## Uncharacterized protein (TGGT1_254300) in Toxoplasma gondii

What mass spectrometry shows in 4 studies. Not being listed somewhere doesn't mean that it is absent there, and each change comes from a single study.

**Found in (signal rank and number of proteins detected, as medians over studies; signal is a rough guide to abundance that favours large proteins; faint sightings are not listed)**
tachyzoites	no. 1200 of 4800 (2 studies, 1000 to 1300)
cultured cells	no. 1700 of 2600 (1 study)

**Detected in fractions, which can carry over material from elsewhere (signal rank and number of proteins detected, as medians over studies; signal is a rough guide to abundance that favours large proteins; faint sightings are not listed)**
tachyzoites, cytoskeleton	no. 220 of 980 (1 study)